Title: PGAM2 (Phosphoglycerate mutase 2), Bos taurus

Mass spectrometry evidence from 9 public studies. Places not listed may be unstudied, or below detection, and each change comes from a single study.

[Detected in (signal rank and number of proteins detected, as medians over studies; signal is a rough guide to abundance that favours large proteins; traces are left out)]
  skeletal muscle	#27 of 580 (2 studies, 22 to 32)
  longissimus thoracis muscle	#32 of 600 (1 study)
  foodcrust	#24 of 230 (1 study)
  sperm	#81 of 1700 (3 studies, 79 to 100)
  submandibular gland	#1900 of 3100 (1 study)

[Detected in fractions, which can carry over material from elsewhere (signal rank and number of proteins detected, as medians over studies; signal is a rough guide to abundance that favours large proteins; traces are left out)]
  seminal plasma, extracellular vesicles	#40 of 1800 (1 study)
  heart, mitochondria	#790 of 3500 (1 study)